## Vibrio cholerae rpsK (Small ribosomal subunit protein uS11)

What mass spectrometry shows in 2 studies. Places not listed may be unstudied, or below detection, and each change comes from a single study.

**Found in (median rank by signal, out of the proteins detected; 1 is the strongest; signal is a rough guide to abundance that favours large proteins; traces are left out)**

- cultured cells [#33 of 2200 (1 study)]

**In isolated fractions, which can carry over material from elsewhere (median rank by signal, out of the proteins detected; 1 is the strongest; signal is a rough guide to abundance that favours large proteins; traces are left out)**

- cultured cells, membranes [#230 of 1700 (1 study)]

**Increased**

- luxO and hapR double knockout vs luxO knockout, in Vibrio cholerae cells: 1.6x (n=4)

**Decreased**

- rpoN knockout vs wild type, in Vibrio cholerae cells: 1.6x (n=4)
- luxO knockout vs wild type, in Vibrio cholerae cells: 1.6x (n=4)